== Equus caballus Retinal dehydrogenase 2 (ALDH1A2) [F7CVL4] ==

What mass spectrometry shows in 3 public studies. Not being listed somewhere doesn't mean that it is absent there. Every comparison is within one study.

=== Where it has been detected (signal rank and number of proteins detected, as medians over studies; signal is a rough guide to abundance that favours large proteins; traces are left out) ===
- myofibroblasts — rank 390 of 3200 (1 study)
- superficial digital flexor tendon — rank 570 of 4600 (1 study)
- common digital extensor tendon — rank 660 of 3800 (1 study)
- deep digital flexor tendon — rank 690 of 3900 (1 study)
- endometrium — rank 690 of 2000 (1 study)